S100B – Protein S100, Equus caballus

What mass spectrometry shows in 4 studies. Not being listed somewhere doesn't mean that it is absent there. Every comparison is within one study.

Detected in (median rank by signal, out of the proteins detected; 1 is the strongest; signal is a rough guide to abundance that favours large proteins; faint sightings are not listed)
- articular cartilage | no. 970 of 3000 (1 study)
- right atrium | no. 1200 of 3900 (2 studies, 960 to 1500)
- left atrium | no. 1500 of 3100 (3 studies, 1300 to 2800)
- left ventricle | no. 2200 of 3600 (2 studies, 1500 to 3000)
- right ventricle | no. 2700 of 4600 (1 study)